# Arf1 (ADP-ribosylation factor 1) in Drosophila melanogaster

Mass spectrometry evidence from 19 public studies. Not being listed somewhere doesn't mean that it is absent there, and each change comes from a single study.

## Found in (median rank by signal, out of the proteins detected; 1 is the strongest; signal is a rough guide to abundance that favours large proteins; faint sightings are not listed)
* preblastoderm embryo extract	rank 180 of 2500 (1 study)
* prepupa	rank 390 of 6900 (1 study)
* whole body	rank 360 of 4900 (2 studies, 320 to 400)
* midgut	rank 260 of 1900 (2 studies, 190 to 340)
* S2 cells (Drosophila melanogaster with Cricket paralysis virus)	rank 220 of 1400 (1 study)
* S2 cells	rank 240 of 1400 (1 study)
* testis	rank 590 of 5700 (1 study)
* head	rank 610 of 5300 (3 studies, 220 to 780)
* S2R+ cells	rank 590 of 4200 (1 study)
* male accessory gland	rank 430 of 1500 (1 study)
* flight muscle	rank 660 of 2200 (1 study)
* embryo	rank 880 of 1600 (1 study)
* female reproductive tract	rank 910 of 1700 (1 study)
* larva	rank 1800 of 5100 (2 studies, 470 to 3200)

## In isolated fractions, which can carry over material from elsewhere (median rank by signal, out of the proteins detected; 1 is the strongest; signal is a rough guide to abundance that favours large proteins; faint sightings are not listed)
* L2-4 cells, chromatin	rank 40 of 3400 (1 study)
* L2-4 cells, cytoplasm	rank 50 of 3300 (1 study)
* L2-4 cells, membranes	rank 72 of 3900 (1 study)
* L2-4 cells, soluble nuclear extract	rank 74 of 3800 (1 study)
* L2-4 cells, final pellet	rank 140 of 3300 (1 study)
* brain, mitochondria	rank 540 of 2000 (1 study)
* S2 cells, lipid droplets	rank 870 of 4100 (1 study)
* Kc167 cells, nucleus	rank 940 of 3600 (1 study)

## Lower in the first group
* Fl(2)d knockdown vs lacZ control knockdown — Drosophila S2R+ cells — 2.2× (n=4)